== CPB2 (Peptidase_M14 domain-containing protein), Cavia porcellus [H0UUD8] ==

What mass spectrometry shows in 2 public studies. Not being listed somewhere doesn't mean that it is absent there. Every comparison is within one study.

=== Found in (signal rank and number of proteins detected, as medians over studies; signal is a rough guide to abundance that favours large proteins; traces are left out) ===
- sclera	#1300 of 6100 (1 study)
- choroid	#2200 of 6700 (1 study)

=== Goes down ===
- aortic constriction plus isoproterenol heart failure vs sham control [left ventricle free wall of guinea pig hearts]: 1.4× (n=4)